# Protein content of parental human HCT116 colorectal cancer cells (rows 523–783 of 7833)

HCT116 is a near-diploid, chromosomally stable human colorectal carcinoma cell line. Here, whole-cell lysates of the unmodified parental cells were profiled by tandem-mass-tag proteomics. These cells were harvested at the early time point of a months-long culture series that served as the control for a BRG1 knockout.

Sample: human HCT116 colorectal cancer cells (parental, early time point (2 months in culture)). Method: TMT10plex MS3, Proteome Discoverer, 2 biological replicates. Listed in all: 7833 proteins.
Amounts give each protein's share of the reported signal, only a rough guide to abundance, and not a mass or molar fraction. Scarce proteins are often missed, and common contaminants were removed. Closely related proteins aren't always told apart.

- HADHB (Trifunctional enzyme subunit beta, mitochondrial) [P55084] — 0.043%
- PREP (Prolyl endopeptidase) [P48147] — 0.043%
- U2SURP (U2 snRNP-associated SURP motif-containing protein) [O15042] — 0.043%
- RPLP2 (Large ribosomal subunit protein P2) [P05387] — 0.043%
- KPNA2 (Importin subunit alpha-1) [P52292] — 0.043%
- YBX1 (Y-box-binding protein 1) [P67809] — 0.043%
- BOP1 (Ribosome biogenesis protein BOP1) [Q14137] — 0.043%
- EIF5A (Eukaryotic translation initiation factor 5A-1) [P63241] — 0.042%
- IGF2R (Cation-independent mannose-6-phosphate receptor) [P11717] — 0.042%
- BMS1 (Ribosome biogenesis protein BMS1 homolog) [Q14692] — 0.042%
- DDX6 (Probable ATP-dependent RNA helicase DDX6) [P26196] — 0.042%
- MYO6 (Unconventional myosin-VI) [Q9UM54] — 0.042%
- RBM26 (RNA-binding protein 26) [Q5T8P6] — 0.042%
- USP9X (Ubiquitin carboxyl-terminal hydrolase 9X) [Q93008] — 0.042%
- GRPEL1 (GrpE protein homolog 1, mitochondrial) [Q9HAV7] — 0.042%
- SUGT1 (Protein SGT1 homolog) [Q9Y2Z0] — 0.042%
- ASCC3 (Activating signal cointegrator 1 complex subunit 3) [Q8N3C0] — 0.042%
- EIF2A (Eukaryotic translation initiation factor 2A) [Q9BY44] — 0.042%
- CUL1 (Cullin-1) [Q13616] — 0.042%
- SPAG9 (C-Jun-amino-terminal kinase-interacting protein 4) [O60271] — 0.042%
- G6PD (Glucose-6-phosphate 1-dehydrogenase) [P11413] — 0.042%
- PRMT5 (Protein arginine N-methyltransferase 5) [O14744] — 0.042%
- DCTN1 (Dynactin subunit 1) [Q14203] — 0.042%
- EPPK1 (Epiplakin) [P58107] — 0.042%
- SNRPD2 (Small nuclear ribonucleoprotein Sm D2) [P62316] — 0.042%
- EIF5 (Eukaryotic translation initiation factor 5) [P55010] — 0.042%
- PSMA7 (Proteasome subunit alpha type-7) [O14818] — 0.042%
- RPAP3 (RNA polymerase II-associated protein 3) [Q9H6T3] — 0.042%
- NUP50 (Nuclear pore complex protein Nup50) [Q9UKX7] — 0.042%
- EIF3I (Eukaryotic translation initiation factor 3 subunit I) [Q13347] — 0.041%
- ETFB (Electron transfer flavoprotein subunit beta) [P38117] — 0.041%
- ZNF638 (Zinc finger protein 638) [Q14966] — 0.041%
- AK2 (Adenylate kinase 2, mitochondrial) [P54819] — 0.041%
- ITGA6 (Integrin alpha-6) [P23229] — 0.041%
- SHTN1 (Shootin-1) [A0MZ66] — 0.041%
- PSMA6 (Proteasome subunit alpha type-6) [P60900] — 0.041%
- RPL31 (Large ribosomal subunit protein eL31) [P62899] — 0.041%
- CS (Citrate synthase, mitochondrial) [O75390] — 0.041%
- USP5 (Ubiquitin carboxyl-terminal hydrolase 5) [P45974] — 0.041%
- GAPVD1 (GTPase-activating protein and VPS9 domain-containing protein 1) [Q14C86] — 0.041%
- HCFC1 (Host cell factor 1) [P51610] — 0.041%
- ANXA5 (Annexin A5) [P08758] — 0.041%
- TNPO1 (Transportin-1) [Q92973] — 0.041%
- ALDH7A1 (Alpha-aminoadipic semialdehyde dehydrogenase) [P49419] — 0.041%
- CALU (Calumenin) [O43852] — 0.041%
- SET (Protein SET) [Q01105] — 0.041%
- CUL3 (Cullin-3) [Q13618] — 0.041%
- CPSF1 (Cleavage and polyadenylation specificity factor subunit 1) [Q10570] — 0.041%
- RPL34 (Large ribosomal subunit protein eL34) [P49207] — 0.041%
- RAD23B (UV excision repair protein RAD23 homolog B) [P54727] — 0.041%
- POP1 (Ribonucleases P/MRP protein subunit POP1) [Q99575] — 0.04%
- FABP5 (Fatty acid-binding protein 5) [Q01469] — 0.04%
- PPL (Periplakin) [O60437] — 0.04%
- RPS12 (Small ribosomal subunit protein eS12) [P25398] — 0.04%
- ATXN10 (Ataxin-10) [Q9UBB4] — 0.04%
- RDX (Radixin) [P35241] — 0.04%
- DDX17 (Probable ATP-dependent RNA helicase DDX17) [Q92841] — 0.04%
- SERPINH1 (Serpin H1) [P50454] — 0.04%
- IPO9 (Importin-9) [Q96P70] — 0.04%
- ARHGAP29 (Rho GTPase-activating protein 29) [Q52LW3] — 0.04%
- SSRP1 (FACT complex subunit SSRP1) [Q08945] — 0.04%
- SDHA (Succinate dehydrogenase [ubiquinone] flavoprotein subunit, mitochondrial) [P31040] — 0.04%
- TRIP12 (E3 ubiquitin-protein ligase TRIP12) [Q14669] — 0.04%
- SYMPK (Symplekin) [Q92797] — 0.04%
- AIMP1 (Aminoacyl tRNA synthase complex-interacting multifunctional protein 1) [Q12904] — 0.04%
- PSMD6 (26S proteasome non-ATPase regulatory subunit 6) [Q15008] — 0.04%
- RPS7 (Small ribosomal subunit protein eS7) [P62081] — 0.04%
- AHSA1 (Activator of 90 kDa heat shock protein ATPase homolog 1) [O95433] — 0.04%
- XPO5 (Exportin-5) [Q9HAV4] — 0.04%
- CHORDC1 (Cysteine and histidine-rich domain-containing protein 1) [Q9UHD1] — 0.04%
- PGM1 (Phosphoglucomutase-1) [P36871] — 0.04%
- SEC23IP (SEC23-interacting protein) [Q9Y6Y8] — 0.04%
- SAE1 (SUMO-activating enzyme subunit 1) [Q9UBE0] — 0.039%
- HSPA4L (Heat shock 70 kDa protein 4L) [O95757] — 0.039%
- ERP29 (Endoplasmic reticulum resident protein 29) [P30040] — 0.039%
- NUFIP2 (FMR1-interacting protein NUFIP2) [Q7Z417] — 0.039%
- TSR1 (Pre-rRNA-processing protein TSR1 homolog) [Q2NL82] — 0.039%
- RPL27 (Large ribosomal subunit protein eL27) [P61353] — 0.039%
- GTF3C1 (General transcription factor 3C polypeptide 1) [Q12789] — 0.039%
- GSR (Glutathione reductase, mitochondrial) [P00390] — 0.039%
- OSBPL8 (Oxysterol-binding protein-related protein 8) [Q9BZF1] — 0.039%
- GFPT1 (Glutamine--fructose-6-phosphate aminotransferase [isomerizing] 1) [Q06210] — 0.039%
- EIF3G (Eukaryotic translation initiation factor 3 subunit G) [O75821] — 0.039%
- ATP6V1C1 (V-type proton ATPase subunit C 1) [P21283] — 0.039%
- TCF25 (Ribosome quality control complex subunit TCF25) [Q9BQ70] — 0.039%
- HNRNPD (Heterogeneous nuclear ribonucleoprotein D0) [Q14103] — 0.039%
- RPL27A (Large ribosomal subunit protein uL15) [P46776] — 0.039%
- GPD2 (Glycerol-3-phosphate dehydrogenase, mitochondrial) [P43304] — 0.039%
- MIA3 (Transport and Golgi organization protein 1 homolog) [Q5JRA6] — 0.039%
- PGM2 (Phosphopentomutase) [Q96G03] — 0.039%
- SGTA (Small glutamine-rich tetratricopeptide repeat-containing protein alpha) [O43765] — 0.038%
- GDA (Guanine deaminase) [Q9Y2T3] — 0.038%
- GOT1 (Aspartate aminotransferase, cytoplasmic) [P17174] — 0.038%
- RALY (RNA-binding protein Raly) [Q9UKM9] — 0.038%
- EPHA2 (Ephrin type-A receptor 2) [P29317] — 0.038%
- SLTM (SAFB-like transcription modulator) [Q9NWH9] — 0.038%
- LUC7L3 (Luc7-like protein 3) [O95232] — 0.038%
- XPNPEP1 (Xaa-Pro aminopeptidase 1) [Q9NQW7] — 0.038%
- UTP14A (U3 small nucleolar RNA-associated protein 14 homolog A) [Q9BVJ6] — 0.038%
- PFKM (ATP-dependent 6-phosphofructokinase, muscle type) [P08237] — 0.038%
- GNL2 (Nucleolar GTP-binding protein 2) [Q13823] — 0.038%
- PSMC3 (26S proteasome regulatory subunit 6A) [P17980] — 0.038%
- PAK2 (Serine/threonine-protein kinase PAK 2) [Q13177] — 0.038%
- ADNP (Activity-dependent neuroprotector homeobox protein) [Q9H2P0] — 0.038%
- UMPS (Uridine 5'-monophosphate synthase) [P11172] — 0.038%
- MVP (Major vault protein) [Q14764] — 0.038%
- TNPO3 (Transportin-3) [Q9Y5L0] — 0.038%
- PRKCSH (Glucosidase 2 subunit beta) [P14314] — 0.038%
- VAPA (Vesicle-associated membrane protein-associated protein A) [Q9P0L0] — 0.038%
- NUP155 (Nuclear pore complex protein Nup155) [O75694] — 0.038%
- PLCB3 (1-phosphatidylinositol 4,5-bisphosphate phosphodiesterase beta-3) [Q01970] — 0.038%
- PSMD12 (26S proteasome non-ATPase regulatory subunit 12) [O00232] — 0.038%
- TXNRD1 (Thioredoxin reductase 1, cytoplasmic) [Q16881] — 0.038%
- PABPC4 (Polyadenylate-binding protein 4) [Q13310] — 0.038%
- ATP5PD (ATP synthase peripheral stalk subunit d, mitochondrial) [O75947] — 0.038%
- RPL30 (Large ribosomal subunit protein eL30) [P62888] — 0.038%
- TRIM25 (E3 ubiquitin/ISG15 ligase TRIM25) [Q14258] — 0.038%
- CLPX (ATP-dependent clpX-like chaperone, mitochondrial) [O76031] — 0.037%
- SEPTIN7 (Septin-7) [Q16181] — 0.037%
- AP2A1 (AP-2 complex subunit alpha-1) [O95782] — 0.037%
- AGPS (Alkyldihydroxyacetonephosphate synthase, peroxisomal) [O00116] — 0.037%
- ILF2 (Interleukin enhancer-binding factor 2) [Q12905] — 0.037%
- CACYBP (Calcyclin-binding protein) [Q9HB71] — 0.037%
- NMD3 (60S ribosomal export protein NMD3) [Q96D46] — 0.037%
- ASPH (Aspartyl/asparaginyl beta-hydroxylase) [Q12797] — 0.037%
- HSD17B4 (Peroxisomal multifunctional enzyme type 2) [P51659] — 0.037%
- PKP3 (Plakophilin-3) [Q9Y446] — 0.037%
- BZW2 (eIF5-mimic protein 1) [Q9Y6E2] — 0.037%
- HNRNPA1 (Heterogeneous nuclear ribonucleoprotein A1) [P09651] — 0.037%
- MCMBP (Mini-chromosome maintenance complex-binding protein) [Q9BTE3] — 0.037%
- RPL35A (Large ribosomal subunit protein eL33) [P18077] — 0.037%
- HELLS (Lymphoid-specific helicase) [Q9NRZ9] — 0.037%
- ACAT1 (Acetyl-CoA acetyltransferase, mitochondrial) [P24752] — 0.037%
- SF3A3 (Splicing factor 3A subunit 3) [Q12874] — 0.037%
- HMGCS1 (Hydroxymethylglutaryl-CoA synthase, cytoplasmic) [Q01581] — 0.037%
- UTP4 (U3 small nucleolar RNA-associated protein 4 homolog) [Q969X6] — 0.037%
- UGDH (UDP-glucose 6-dehydrogenase) [O60701] — 0.037%
- RIF1 (Telomere-associated protein RIF1) [Q5UIP0] — 0.037%
- ZC3HAV1 (Zinc finger CCCH-type antiviral protein 1) [Q7Z2W4] — 0.037%
- PUM3 (Pumilio homolog 3) [Q15397] — 0.037%
- API5 (Apoptosis inhibitor 5) [Q9BZZ5] — 0.037%
- NME1 (Nucleoside diphosphate kinase A) [P15531] — 0.037%
- PLS3 (Plastin-3) [P13797] — 0.037%
- CHERP (Calcium homeostasis endoplasmic reticulum protein) [Q8IWX8] — 0.036%
- MDC1 (Mediator of DNA damage checkpoint protein 1) [Q14676] — 0.036%
- CUL4B (Cullin-4B) [Q13620] — 0.036%
- FANCI (Fanconi anemia group I protein) [Q9NVI1] — 0.036%
- ANLN (Anillin) [Q9NQW6] — 0.036%
- TPD52L2 (Tumor protein D54) [O43399] — 0.036%
- USP10 (Ubiquitin carboxyl-terminal hydrolase 10) [Q14694] — 0.036%
- DKC1 (H/ACA ribonucleoprotein complex subunit DKC1) [O60832] — 0.036%
- PRDX6 (Peroxiredoxin-6) [P30041] — 0.036%
- DNAJA2 (DnaJ homolog subfamily A member 2) [O60884] — 0.036%
- PTGES3 (Prostaglandin E synthase 3) [Q15185] — 0.036%
- HGS (Hepatocyte growth factor-regulated tyrosine kinase substrate) [O14964] — 0.036%
- PEBP1 (Phosphatidylethanolamine-binding protein 1) [P30086] — 0.036%
- RPS24 (Small ribosomal subunit protein eS24) [P62847] — 0.036%
- PPAT (Amidophosphoribosyltransferase) [Q06203] — 0.036%
- CDC73 (Parafibromin) [Q6P1J9] — 0.036%
- KDM3B (Lysine-specific demethylase 3B) [Q7LBC6] — 0.036%
- ST13 (Hsc70-interacting protein) [P50502] — 0.036%
- PNPT1 (Polyribonucleotide nucleotidyltransferase 1, mitochondrial) [Q8TCS8] — 0.036%
- SBDS (Ribosome maturation protein SBDS) [Q9Y3A5] — 0.036%
- RNF40 (E3 ubiquitin-protein ligase BRE1B) [O75150] — 0.036%
- WDHD1 (WD repeat and HMG-box DNA-binding protein 1) [O75717] — 0.036%
- KIF4A (Chromosome-associated kinesin KIF4A) [O95239] — 0.036%
- TPX2 (Targeting protein for Xklp2) [Q9ULW0] — 0.036%
- NLN (Neurolysin, mitochondrial) [Q9BYT8] — 0.036%
- ITGA3 (Integrin alpha-3) [P26006] — 0.036%
- MTHFD2 (Bifunctional methylenetetrahydrofolate dehydrogenase/cyclohydrolase, mitochondrial) [P13995] — 0.036%
- RPS5 (Small ribosomal subunit protein uS7) [P46782] — 0.036%
- PARN (Poly(A)-specific ribonuclease PARN) [O95453] — 0.036%
- RPL10 (Large ribosomal subunit protein uL16) [P27635] — 0.036%
- HK1 (Hexokinase-1) [P19367] — 0.036%
- YWHAG (14-3-3 protein gamma) [P61981] — 0.036%
- SEPTIN2 (Septin-2) [Q15019] — 0.036%
- SKP1 (S-phase kinase-associated protein 1) [P63208] — 0.035%
- KRT7 (Keratin, type II cytoskeletal 7) [P08729] — 0.035%
- POLDIP3 (Polymerase delta-interacting protein 3) [Q9BY77] — 0.035%
- RNF20 (E3 ubiquitin-protein ligase BRE1A) [Q5VTR2] — 0.035%
- EIF3F (Eukaryotic translation initiation factor 3 subunit F) [O00303] — 0.035%
- VBP1 (Prefoldin subunit 3) [P61758] — 0.035%
- TCEA1 (Transcription elongation factor A protein 1) [P23193] — 0.035%
- CCAR1 (Cell division cycle and apoptosis regulator protein 1) [Q8IX12] — 0.035%
- EDC4 (Enhancer of mRNA-decapping protein 4) [Q6P2E9] — 0.035%
- YLPM1 (YLP motif-containing protein 1) [P49750] — 0.035%
- NOL11 (Nucleolar protein 11) [Q9H8H0] — 0.035%
- CENPF (Centromere protein F) [P49454] — 0.035%
- DIS3 (Exosome complex exonuclease RRP44) [Q9Y2L1] — 0.035%
- CDC42 (Cell division control protein 42 homolog) [P60953] — 0.035%
- SUPT5H (Transcription elongation factor SPT5) [O00267] — 0.035%
- GFM1 (Elongation factor G, mitochondrial) [Q96RP9] — 0.035%
- DNTTIP2 (Deoxynucleotidyltransferase terminal-interacting protein 2) [Q5QJE6] — 0.035%
- IDH3A (Isocitrate dehydrogenase [NAD] subunit alpha, mitochondrial) [P50213] — 0.035%
- PSME3 (Proteasome activator complex subunit 3) [P61289] — 0.035%
- PRPF4 (U4/U6 small nuclear ribonucleoprotein Prp4) [O43172] — 0.035%
- NIBAN2 (Protein Niban 2) [Q96TA1] — 0.035%
- TOMM34 (Mitochondrial import receptor subunit TOM34) [Q15785] — 0.035%
- RCC1 (Regulator of chromosome condensation) [P18754] — 0.035%
- MACROH2A1 (Core histone macro-H2A.1) [O75367] — 0.035%
- DNAJC8 (DnaJ homolog subfamily C member 8) [O75937] — 0.035%
- WDR43 (WD repeat-containing protein 43) [Q15061] — 0.035%
- WDR3 (WD repeat-containing protein 3) [Q9UNX4] — 0.034%
- DDX54 (ATP-dependent RNA helicase DDX54) [Q8TDD1] — 0.034%
- AGL (Glycogen debranching enzyme) [P35573] — 0.034%
- SDAD1 (Protein SDA1 homolog) [Q9NVU7] — 0.034%
- BTF3 (Transcription factor BTF3) [P20290] — 0.034%
- SARS1 (Serine--tRNA ligase, cytoplasmic) [P49591] — 0.034%
- TMX1 (Thioredoxin-related transmembrane protein 1) [Q9H3N1] — 0.034%
- PCM1 (Pericentriolar material 1 protein) [Q15154] — 0.034%
- ACADVL (Very long-chain specific acyl-CoA dehydrogenase, mitochondrial) [P49748] — 0.034%
- AIFM1 (Apoptosis-inducing factor 1, mitochondrial) [O95831] — 0.034%
- SRP9 (Signal recognition particle 9 kDa protein) [P49458] — 0.034%
- BSG (Basigin) [P35613] — 0.034%
- TRIP10 (Cdc42-interacting protein 4) [Q15642] — 0.034%
- TPP2 (Tripeptidyl-peptidase 2) [P29144] — 0.034%
- ACTR3 (Actin-related protein 3) [P61158] — 0.034%
- SLC1A5 (Neutral amino acid transporter B(0)) [Q15758] — 0.034%
- SEC31A (Protein transport protein Sec31A) [O94979] — 0.034%
- BAG2 (BAG family molecular chaperone regulator 2) [O95816] — 0.033%
- BPTF (Nucleosome-remodeling factor subunit BPTF) [Q12830] — 0.033%
- RANBP1 (Ran-specific GTPase-activating protein) [P43487] — 0.033%
- SMARCA4 (SWI/SNF-related matrix-associated actin-dependent regulator of chromatin subfamily A member 4) [P51532] — 0.033%
- ZMPSTE24 (CAAX prenyl protease 1 homolog) [O75844] — 0.033%
- LIG1 (DNA ligase 1) [P18858] — 0.033%
- HNRNPC (Heterogeneous nuclear ribonucleoproteins C1/C2) [P07910] — 0.033%
- ZC3H14 (Zinc finger CCCH domain-containing protein 14) [Q6PJT7] — 0.033%
- PSMA3 (Proteasome subunit alpha type-3) [P25788] — 0.033%
- POR (NADPH--cytochrome P450 reductase) [P16435] — 0.033%
- CBX3 (Chromobox protein homolog 3) [Q13185] — 0.033%
- NPLOC4 (Nuclear protein localization protein 4 homolog) [Q8TAT6] — 0.033%
- KIF2C (Kinesin-like protein KIF2C) [Q99661] — 0.033%
- RPL18 (Large ribosomal subunit protein eL18) [Q07020] — 0.033%
- PARK7 (Parkinson disease protein 7) [Q99497] — 0.033%
- NEMF (Ribosome quality control complex subunit NEMF) [O60524] — 0.033%
- BCLAF1 (Bcl-2-associated transcription factor 1) [Q9NYF8] — 0.033%
- DST (Dystonin) [Q03001] — 0.033%
- PITRM1 (Presequence protease, mitochondrial) [Q5JRX3] — 0.033%
- RPN2 (Dolichyl-diphosphooligosaccharide--protein glycosyltransferase subunit 2) [P04844] — 0.033%
- IK (Protein Red) [Q13123] — 0.033%
- RCN1 (Reticulocalbin-1) [Q15293] — 0.033%
- S100A4 (Protein S100-A4) [P26447] — 0.033%
- SIN3A (Paired amphipathic helix protein Sin3a) [Q96ST3] — 0.033%
- NOC3L (Nucleolar complex protein 3 homolog) [Q8WTT2] — 0.033%
- APEH (Acylamino-acid-releasing enzyme) [P13798] — 0.033%
- RNPEP (Aminopeptidase B) [Q9H4A4] — 0.033%
- SUPT6H (Transcription elongation factor SPT6) [Q7KZ85] — 0.033%
- DSG2 (Desmoglein-2) [Q14126] — 0.033%
- NUP107 (Nuclear pore complex protein Nup107) [P57740] — 0.033%
- ELAC2 (Zinc phosphodiesterase ELAC protein 2) [Q9BQ52] — 0.033%
- GOLGA3 (Golgin subfamily A member 3) [Q08378] — 0.033%
- YWHAQ (14-3-3 protein theta) [P27348] — 0.033%
- PFDN6 (Prefoldin subunit 6) [O15212] — 0.033%
- HLTF (Helicase-like transcription factor) [Q14527] — 0.033%
- MAGEB2 (Melanoma-associated antigen B2) [O15479] — 0.033%
- COX4I1 (Cytochrome c oxidase subunit 4 isoform 1, mitochondrial) [P13073] — 0.033%
- TPT1 (Translationally-controlled tumor protein) [P13693] — 0.032%
- MTOR (Serine/threonine-protein kinase mTOR) [P42345] — 0.032%
- PYCR1 (Pyrroline-5-carboxylate reductase 1, mitochondrial) [P32322] — 0.032%
- PPP5C (Serine/threonine-protein phosphatase 5) [P53041] — 0.032%
- RPS25 (Small ribosomal subunit protein eS25) [P62851] — 0.032%